## DOMON domain-containing protein (LOC101262042), Solanum lycopersicum

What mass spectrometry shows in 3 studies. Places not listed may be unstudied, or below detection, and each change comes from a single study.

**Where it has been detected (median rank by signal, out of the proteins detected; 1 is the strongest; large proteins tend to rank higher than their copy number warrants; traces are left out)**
leaf	rank 150 of 2100 (1 study)

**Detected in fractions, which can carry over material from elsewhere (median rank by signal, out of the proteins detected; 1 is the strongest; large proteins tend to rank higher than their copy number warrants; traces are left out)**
phloem exudate	rank 49 of 1900 (1 study)
leaf, apoplast	rank 38 of 520 (1 study)